H2AC6 Histone H2A, Bos taurus [F2Z4J1]

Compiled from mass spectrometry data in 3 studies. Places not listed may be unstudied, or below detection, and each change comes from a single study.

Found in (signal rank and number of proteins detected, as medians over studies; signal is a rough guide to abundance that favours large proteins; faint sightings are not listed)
• oocytes; no. 200 of 560 (1 study)
• sperm; no. 1000 of 1700 (1 study)

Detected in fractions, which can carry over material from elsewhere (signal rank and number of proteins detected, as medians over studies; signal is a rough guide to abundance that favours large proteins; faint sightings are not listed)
• bone, hydroxylamine extract of residue; no. 66 of 290 (1 study)
• bone, guanidine HCl extract; no. 160 of 620 (1 study)